Protein MON2 homolog (Mon2), Rattus norvegicus [D3ZCG3]

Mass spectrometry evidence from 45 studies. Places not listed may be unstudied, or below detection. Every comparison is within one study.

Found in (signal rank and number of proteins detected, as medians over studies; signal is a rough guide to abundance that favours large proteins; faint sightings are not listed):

bone marrow mesenchymal stromal cells  rank 300 of 7300 (1 study)
RCS cells  rank 590 of 3400 (1 study)
prostate  rank 870 of 3900 (1 study)
frontal cortex  rank 1100 of 6700 (1 study)
spermatocytes  rank 1100 of 4300 (1 study)
spermatids  rank 1200 of 4200 (1 study)
hippocampus  rank 1600 of 8000 (3 studies, 1500 to 3300)
Sertoli cells  rank 1200 of 4400 (1 study)
neurointermediate lobe of pituitary  rank 1600 of 7400 (2 studies, 1400 to 1900)
INS-1E cells  rank 2000 of 10000 (1 study)
submandibular gland  rank 1500 of 4700 (1 study)
right atrium  rank 1700 of 5700 (1 study)
left atrium  rank 1700 of 5600 (1 study)
PC12 cells  rank 1500 of 3900 (1 study)
trigeminal ganglion  rank 1700 of 4800 (1 study)
primitive heart tube  rank 2100 of 7100 (1 study)
astrocytes  rank 1600 of 3700 (1 study)
spinal cord  rank 2200 of 6700 (2 studies, 1700 to 2700)
cultured neuronal cells  rank 2200 of 6300 (1 study)
heart primordium  rank 2400 of 7200 (1 study)
cardiomyocytes  rank 1800 of 4200 (2 studies, 1700 to 1900)
heart left ventricle  rank 1600 of 3300 (1 study)
cortical neurons  rank 2100 of 4700 (1 study)
left ventricle  rank 2300 of 5400 (1 study)
lung  rank 2800 of 7600 (2 studies, 2500 to 3100)
right ventricle  rank 2400 of 5300 (1 study)
cardiac fibroblasts  rank 1800 of 2800 (1 study)
brain  rank 2800 of 6100 (2 studies, 1700 to 3900)
cerebral cortex  rank 2300 of 3900 (1 study)
heart  rank 2800 of 5700 (2 studies, 2400 to 3100)
oligodendrocyte precursor cells  rank 2200 of 3400 (1 study)
INS-1 cells  rank 2600 of 4600 (1 study)
liver  rank 2600 of 4100 (3 studies, 1500 to 2700)
NR8383 cells  rank 3200 of 6000 (1 study)
medial amygdala  rank 3000 of 4500 (1 study)
R28 cells  rank 2900 of 4200 (1 study)
nucleus accumbens  rank 3500 of 5900 (2 studies, 2600 to 4400)
medial prefrontal cortex  rank 3100 of 4500 (1 study)
glomerulus  rank 3600 of 6200 (1 study)
testis  rank 3600 of 5600 (1 study)
cerebellum molecular layer  rank 3400 of 5100 (1 study)
kidney tubules  rank 3700 of 5900 (1 study)

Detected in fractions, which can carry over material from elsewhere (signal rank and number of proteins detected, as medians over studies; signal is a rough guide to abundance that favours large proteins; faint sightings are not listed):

INS-1E cells, cytoplasm  rank 1000 of 6800 (1 study)
frontal cortex, synaptosomes  rank 1300 of 6700 (1 study)
L6 myoblasts, membranes  rank 1700 of 6200 (1 study)

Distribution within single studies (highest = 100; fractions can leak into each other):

right atrium 100, left atrium 92, left ventricle 54, right ventricle 48
fractions of INS-1E cells: cytoplasm 100, whole 34, membranes 6, nucleus 3

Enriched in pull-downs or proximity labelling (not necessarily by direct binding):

PDE3A1-mCherry pull-down vs mCherry alone — RFP-Trap pull-downs from neonatal rat ventricular myocytes — 2.1× (n=3)

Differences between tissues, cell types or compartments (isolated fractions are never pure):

cytoplasm vs total lysate — Rattus norvegicus INS-1E cells — 2.2× higher (n=3)
membrane fraction vs total lysate — Rattus norvegicus INS-1E cells — 7× lower (n=3)
nucleus vs total lysate — Rattus norvegicus INS-1E cells — 11× lower (n=3)
left atrium vs left ventricle — heart tissue of rats — 1.7× higher (n=3)
right atrium vs right ventricle — heart tissue of rats — 1.9× higher (n=3)